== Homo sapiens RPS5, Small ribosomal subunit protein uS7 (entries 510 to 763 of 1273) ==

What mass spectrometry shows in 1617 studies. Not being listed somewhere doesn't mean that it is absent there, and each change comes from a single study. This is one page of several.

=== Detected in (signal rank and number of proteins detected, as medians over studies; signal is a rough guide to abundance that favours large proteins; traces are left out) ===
Tig120 fibroblasts — #430 of 3500 (1 study)
endometrial organoids — #240 of 1100 (1 study)
ventricular zone — #370 of 2600 (1 study)
HFF-1 cells (Homo sapiens with Human betaherpesvirus 5) — #520 of 5100 (1 study)
urinary bladder — #410 of 3100 (2 studies, 340 to 470)
WPMY-1 cells — #410 of 3100 (1 study)
T47D cells — #480 of 4300 (8 studies, middle half 290 to 910)
ovary — #440 of 3600 (2 studies, 290 to 600)
breast tumor — #420 of 3200 (9 studies, middle half 400 to 460)
epidermis — #320 of 1900 (5 studies, 280 to 350)
HFFF-TERT fibroblasts (Homo sapiens with Vaccinia virus) — #620 of 6900 (2 studies, 570 to 670)
Capan-2 cells — #370 of 2400 (3 studies, 260 to 460)
coronary artery smooth muscle cells — #450 of 3600 (2 studies, 370 to 530)
SeAx cells — #440 of 3500 (1 study)
gingival epithelial cells — #250 of 1100 (1 study)
HSB-2 cells — #430 of 3300 (1 study)
SW480 and SW620 cells — #460 of 3700 (1 study)
HFFF-TERT fibroblasts — #620 of 6900 (2 studies, 580 to 670)
iPSC-derived neural cells — #690 of 8300 (1 study)
CFPAC-1 cells — #350 of 2200 (2 studies, 200 to 500)
hippocampal graft (Homo sapiens with Mus musculus) — #660 of 7600 (1 study)
RPTEC/TERT1 cells — #440 of 3300 (2 studies, 290 to 590)
lung — #440 of 3400 (9 studies, middle half 410 to 820)
SNU-C5 cells (Homo sapiens with Escherichia coli) — #730 of 9100 (1 study)
BEAS-2B cells — #380 of 2500 (3 studies, 73 to 1400)
pancreatic ductal adenocarcinoma cells — #290 of 1400 (1 study)
HCT-15 cells — #590 of 5900 (2 studies, 360 to 820)
amniotic fluid cells — #400 of 2700 (1 study)
cardiac fibroblasts — #440 of 3200 (2 studies, 410 to 460)
SK-N-SH cells (Homo sapiens with West Nile virus) — #440 of 3200 (1 study)
bile duct — #410 of 2800 (2 studies, 260 to 550)
dental pulp stem cells — #510 of 4400 (1 study)
SNU-423 cells — #630 of 6600 (1 study)
peripheral blood mononuclear cells — #600 of 5900 (5 studies, 390 to 2500)
bone marrow reticulocytes — #330 of 1700 (1 study)
bone marrow stromal cells — #420 of 2800 (2 studies, 260 to 570)
lymphoblastoid cells — #470 of 3600 (2 studies, 470 to 480)
monocytes — #420 of 2900 (4 studies, 160 to 560)
bone marrow mesenchymal stromal cells — #550 of 4800 (2 studies, 410 to 680)
primary hepatocytes — #550 of 4900 (3 studies, 410 to 630)
stem cell-derived islets — #540 of 4700 (1 study)
Huh7 cells (Homo sapiens with Severe acute respiratory syndrome coronavirus 2) — #610 of 5900 (2 studies, 460 to 750)
honeycomb cyst airway — #470 of 3500 (1 study)
T24 cells — #520 of 4400 (4 studies, 340 to 710)
Hs 766T cells — #390 of 2400 (2 studies, 200 to 580)
iPSC-derived dopaminergic neurons — #750 of 8800 (1 study)
BT-20 cells — #620 of 6000 (2 studies, 510 to 740)
KYSE-270 cells — #730 of 8300 (1 study)
trophectoderm stem cells — #440 of 3000 (1 study)
hepatocytes — #480 of 3500 (7 studies, 320 to 770)
Patu-T cells — #420 of 2800 (1 study)
coronary artery endothelial cells — #510 of 3900 (4 studies, 260 to 810)
C-28/I2 cells — #500 of 3800 (1 study)
buccal epithelial cells — #170 of 440 (1 study)
low-density neutrophils — #460 of 3200 (1 study)
oral squamous cell carcinoma tissue — #340 of 1700 (1 study)
prostate tumor xenograft — #320 of 1500 (1 study)
2-cell embryo — #640 of 6100 (1 study)
cancer-associated fibroblasts — #670 of 6700 (2 studies, 290 to 1000)
epidermal keratinocytes — #440 of 2900 (3 studies, 190 to 620)
iPSC-derived macrophages — #550 of 4500 (4 studies, 170 to 590)
SW48 cells — #480 of 3400 (1 study)
hepatic progenitor cells — #480 of 3400 (1 study)
SW1710 cells — #420 of 2500 (1 study)
A673 cells — #640 of 5900 (2 studies, 240 to 1000)
lymph node — #370 of 2000 (1 study)
esophagus — #480 of 3400 (5 studies, 160 to 2000)
kidney tubular epithelial cells — #800 of 9200 (1 study)
PEER cells — #480 of 3400 (1 study)
HGEK-16 gingival keratinocytes — #460 of 3100 (1 study)
HGEK-16 gingival keratinocytes (Homo sapiens with Aggregatibacter aphrophilus with Aggregatibacter actinomycetemcomitans) — #480 of 3300 (1 study)
spleen — #480 of 3200 (1 study)
gastric tumor tissue immune cells — #340 of 1600 (1 study)
HCC1937 cells — #540 of 4100 (1 study)
GP2d cells — #660 of 6200 (1 study)
HGEK-16 gingival keratinocytes (Homo sapiens with Aggregatibacter actinomycetemcomitans) — #490 of 3300 (1 study)
mature monocyte-derived dendritic cells (Homo sapiens with human herpesvirus 2) — #520 of 3800 (1 study)
A-498 cells — #620 of 5300 (2 studies, 400 to 840)
mesangial cells — #700 of 6800 (1 study)
KCNR cells — #800 of 8700 (1 study)
esophageal epithelium — #430 of 2500 (1 study)
cardiac organoids — #620 of 5200 (2 studies, 520 to 710)
synovial fibroblasts — #550 of 4100 (2 studies, 370 to 730)
paraganglioma — #500 of 3500 (1 study)
brown adipocytes — #480 of 3100 (1 study)
cortical plate — #440 of 2600 (1 study)
medulloblastoma tumor — #790 of 8300 (1 study)
Caki-2 cells — #400 of 2100 (2 studies, 370 to 420)
giant cell tumor of bone cells — #730 of 7000 (1 study)
bone marrow plasma cells — #610 of 4900 (2 studies, 300 to 930)
monocyte-derived mature dendritic cells (Homo sapiens with Human alphaherpesvirus 2) — #540 of 3900 (1 study)
bone marrow stromal stem cells — #530 of 3700 (1 study)
fibroblastic foci — #390 of 2000 (2 studies, 230 to 550)
interventricular septum — #640 of 5400 (1 study)
parietal cortex — #530 of 3700 (1 study)
iPSC-derived astrocytes — #720 of 6800 (4 studies, 560 to 1400)
RT-112 cells — #440 of 2600 (2 studies, 410 to 480)
Huh7 cells (Homo sapiens with Poliovirus) — #370 of 1800 (1 study)
OSU-CLL cells — #260 of 840 (1 study)
monocytes (Homo sapiens with Zika virus) — #480 of 2800 (1 study)
THP-1 macrophages (Homo sapiens with Vaccinia virus) — #760 of 7200 (1 study)
BT-474 cells — #680 of 5800 (4 studies, 250 to 2000)
temporal lobe — #550 of 3800 (1 study)
breast lobules — #270 of 900 (1 study)
colon mucosa — #550 of 3700 (4 studies, 480 to 560)
medial ganglionic eminence — #250 of 760 (1 study)
MAST109 cells — #840 of 8700 (1 study)
glomeruli — #560 of 3800 (2 studies, 520 to 600)
pancreatic cancer cell lines — #540 of 3500 (1 study)
SK-BR-3 cells — #680 of 5600 (3 studies, 47 to 870)
VCaP cells — #720 of 6300 (2 studies, 200 to 1200)
anus — #460 of 2600 (1 study)
ECRF24 cells — #530 of 3300 (1 study)
epithelium overlying fibroblastic foci — #460 of 2500 (1 study)
vertebra bone marrow — #680 of 5400 (1 study)
adipose tissue mast cells — #500 of 3000 (1 study)
circulating osteoprogenitor cells — #490 of 2900 (1 study)
SiHa cells — #350 of 1400 (1 study)
B cells — #610 of 4400 (2 studies, 260 to 970)
diffuse intrinsic pontine glioma cells — #470 of 2600 (1 study)
myoblasts — #480 of 2700 (2 studies, 470 to 490)
chorionic villi — #310 of 1100 (2 studies, 260 to 370)
iPSC-derived cardioids — #630 of 4600 (1 study)
SUIT-2.028 cells — #390 of 1700 (1 study)
cortical organoids — #650 of 4800 (5 studies, 390 to 990)
induced neurons — #720 of 5900 (5 studies, 310 to 840)
medulloblastoma — #830 of 7700 (2 studies, 760 to 890)
HGEK-16 gingival keratinocytes (Homo sapiens with Aggregatibacter aphrophilus) — #540 of 3300 (1 study)
Mast97 cells — #880 of 8700 (1 study)
SU.86.86 cells — #840 of 7900 (1 study)
SNU-C5 cells — #850 of 8000 (1 study)
SK-N-SH cells — #550 of 3300 (1 study)
transplanted colon organoids — #660 of 4700 (1 study)
HD-MB03 cells — #630 of 4300 (2 studies, 73 to 1200)
skin mast cells — #520 of 2900 (1 study)
MDA-MB-435 cells — #430 of 2000 (1 study)
neural stem cell spheroids — #500 of 2600 (1 study)
LOUCY cells — #590 of 3600 (1 study)
HFFF-TERT fibroblasts (Homo sapiens with human cytomegalovirus) — #750 of 5800 (1 study)
dentate gyrus — #690 of 4900 (1 study)
urothelial tumor cells — #600 of 3700 (1 study)
LN-229 cells — #440 of 2000 (2 studies, 290 to 600)
right atrial appendage — #630 of 3900 (1 study)
acute myeloid leukemia cells — #660 of 4300 (1 study)
SK-N-SH cells (Homo sapiens with Japanese encephalitis virus) — #570 of 3200 (1 study)
small airway — #520 of 2600 (1 study)
osteosarcoma cells — #860 of 7100 (1 study)
placenta — #410 of 1600 (3 studies, 300 to 700)
PNT1A cells — #740 of 5300 (1 study)
adrenal gland — #810 of 6300 (3 studies, 480 to 2900)
ALL-SIL cells — #590 of 3300 (1 study)
MDA-MB-231-LM2 cells — #760 of 5600 (1 study)
ovarian carcinoma — #680 of 4400 (1 study)
VM-Cub-1 cells — #500 of 2400 (1 study)
GSC456 glioblastoma stem cells — #860 of 7000 (1 study)
naive pluripotent stem cells — #680 of 4300 (1 study)
HPDE cells — #520 of 2500 (1 study)
glioblastoma — #610 of 3400 (8 studies, middle half 400 to 700)
C-33 A cells — #380 of 1400 (1 study)
intracellular in epithelial cells (Pseudomonas aeruginosa with Homo sapiens) — #680 of 4200 (1 study)
dermal microvascular endothelial cells — #850 of 6700 (2 studies, 360 to 1300)
skin — #570 of 2900 (14 studies, middle half 400 to 780)
striatum — #300 of 840 (1 study)
WM239A cells — #890 of 7200 (1 study)
bladder cancer cell lines — #740 of 4900 (1 study)
skull bone marrow — #700 of 4300 (1 study)
gastric tumor tissue — #410 of 1500 (1 study)
ABC-1 cells — #610 of 3300 (1 study)
organotypic epidermis — #870 of 6700 (1 study)
UMRC-2 cells — #530 of 2400 (1 study)
pancreatic tumor epithelium — #610 of 3200 (1 study)
testicular peritubular cells — #550 of 2600 (2 studies, 460 to 640)
skeletal muscle myotubes — #640 of 3400 (2 studies, 81 to 1200)
MO3.13 cells — #470 of 1800 (4 studies, 230 to 660)
prostate — #550 of 2500 (5 studies, 300 to 750)
colon submucosa/wall — #600 of 3000 (1 study)
left ventricle myocardium — #580 of 2800 (1 study)
reticulocytes — #380 of 1200 (1 study)
skull — #720 of 4200 (2 studies, 450 to 980)
liver spheroids — #670 of 3700 (2 studies, 380 to 970)
ovarian clear cell carcinoma cells — #870 of 6100 (1 study)
OCI-Ly1 cells — #990 of 7900 (1 study)
tumor-associated macrophages — #760 of 4700 (2 studies, 380 to 1100)
QH cells — #660 of 3500 (1 study)
myocardium — #590 of 2800 (1 study)
lateral ganglionic eminence — #310 of 770 (1 study)
HPAC cells — #550 of 2400 (3 studies, 220 to 600)
low-grade serous ovarian cancer cells — #660 of 3400 (1 study)
thymus — #630 of 3100 (1 study)
femoral artery — #690 of 3600 (1 study)
thyroid gland — #720 of 4000 (3 studies, 140 to 1300)
ARPE-19 cells — #930 of 6600 (2 studies, 300 to 1600)
retinal pigment epithelium — #980 of 7100 (1 study)
cartilage — #290 of 620 (1 study)
skin-derived mast cells — #750 of 4100 (1 study)
endothelial cells — #770 of 4300 (1 study)
umbilical cord blood — #550 of 2200 (1 study)
pancreatic stroma — #860 of 5300 (1 study)
urothelial tumoroids — #730 of 3800 (1 study)
myospheres — #590 of 2500 (1 study)
heart — #710 of 3500 (4 studies, 470 to 850)
proximal tubular epithelial cells — #950 of 6400 (1 study)
ileum — #710 of 3500 (1 study)
N/TERT-1 keratinocytes — #1000 of 6900 (1 study)
T2 cells — #840 of 4700 (1 study)
medulla oblongata — #660 of 2900 (1 study)
HFFF-TERT fibroblasts (Homo sapiens with Human betaherpesvirus 5) — #1000 of 7000 (2 studies, 780 to 1300)
HK-2 cells (Homo sapiens with Severe acute respiratory syndrome coronavirus 2) — #810 of 4300 (1 study)
WI-38 cells — #620 of 2500 (1 study)
osteoblasts — #1000 of 7100 (1 study)
iPSC-derived microglia — #870 of 4800 (4 studies, 260 to 1200)
ileal surface epithelium — #410 of 1100 (1 study)
sputum — #560 of 1900 (2 studies, 460 to 650)
kidney cortex — #860 of 4600 (2 studies, 810 to 910)
NCH82 cells — #650 of 2600 (1 study)
occipital cortex — #790 of 3800 (1 study)
alveolar type 2 epithelial cells — #650 of 2600 (1 study)
T-ALL cells — #890 of 4800 (2 studies, 810 to 960)
CA1 region of hippocampus — #940 of 5300 (1 study)
KARPAS-45 cells — #750 of 3400 (1 study)
BT12 cells — #630 of 2400 (1 study)
cervical squamous cell carcinoma cells — #1000 of 6300 (1 study)
hepatocyte spheroids — #740 of 3200 (3 studies, 440 to 820)
cerebellar white matter — #390 of 890 (1 study)
LX-2 cells — #1100 of 7300 (2 studies, 170 to 2100)
embryoid bodies — #1100 of 7200 (1 study)
kidney tubulointerstitium — #1100 of 6800 (1 study)
exocrine pancreas parenchyma — #650 of 2500 (1 study)
3D intestinal model (Homo sapiens with Entamoeba histolytica) — #460 of 1200 (1 study)
A549-hACE2 cells — #1100 of 6700 (1 study)
adrenal medulla — #650 of 2400 (1 study)
iPSC-derived astrocytes (Homo sapiens with JC polyomavirus) — #1200 of 7600 (1 study)
tear fluid — #730 of 3000 (5 studies, 370 to 1500)
pancreatic neuroendocrine neoplasm — #1100 of 7000 (1 study)
entorhinal cortex — #920 of 4800 (1 study)
sural nerve — #400 of 920 (1 study)
intervertebral disc — #500 of 1400 (1 study)
HBLAK cells — #660 of 2400 (1 study)
3D intestinal model — #440 of 1100 (1 study)
intestine — #650 of 2400 (2 studies, 95 to 1200)
kidney — #760 of 3200 (7 studies, 320 to 2700)
glomerulus — #550 of 1600 (4 studies, 410 to 940)
dorsal subventricular zone — #380 of 770 (1 study)
B-ALL cells — #580 of 1800 (1 study)
Burkitt lymphoma tumor — #950 of 4900 (1 study)
sonicate fluid — #720 of 2700 (1 study)
gastric tumor stroma — #540 of 1500 (1 study)
RERF-LC-KJ cells — #780 of 3300 (1 study)
SNU-387 cells — #1100 of 6300 (2 studies, 280 to 1900)
OMM2.3 cells — #790 of 3300 (1 study)
iPSC-derived cortical neurons — #1000 of 5500 (2 studies, 180 to 1900)
tumor interstitial fluid — #660 of 2200 (1 study)
perirhinal cortex — #980 of 4900 (1 study)
iPSC-derived podocytes — #820 of 3400 (1 study)